## treR Transcriptional regulator, GntR family, Clostridioides difficile

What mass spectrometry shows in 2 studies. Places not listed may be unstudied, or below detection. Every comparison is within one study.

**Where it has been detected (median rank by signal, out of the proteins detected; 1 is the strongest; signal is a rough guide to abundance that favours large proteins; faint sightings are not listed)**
- spores: #660 of 1100 (1 study)
- cultured cells: #1100 of 1900 (1 study)
- cultured cells (Clostridioides difficile with Agathobacter rectalis): #1200 of 1700 (1 study)